Two-component response regulator CreB (creB), Pseudomonas aeruginosa

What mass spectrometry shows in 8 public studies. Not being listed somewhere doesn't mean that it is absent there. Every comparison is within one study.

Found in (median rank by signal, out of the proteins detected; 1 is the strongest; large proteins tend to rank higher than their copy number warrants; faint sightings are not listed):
* cultured cells | #2000 of 3900 (5 studies, 1300 to 2300)
* cultured cells (Pseudomonas aeruginosa with Pseudomonas phage WCHPA-P1) | #2000 of 3400 (1 study)
* cultured cells (Pseudomonas aeruginosa with Pseudomonas phage phiKZ) | #2100 of 3300 (1 study)

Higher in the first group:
* oxaborole-resistant mutant 11 vs wild type — Pseudomonas aeruginosa cultured in LB medium to early stationary phase — quantified only in Mutant 11 (n=4)
* nutrient-replete growth vs 48 h nitrogen starvation — Pseudomonas aeruginosa UCBPP-PA14 cells in MOPS minimal medium — 1.8x (n=4)

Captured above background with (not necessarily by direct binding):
* heme probe IW28 vs DMSO — probe-labelled, biotin-enriched proteins from Pseudomonas aeruginosa PAO1 cells — 2.1x (n=4)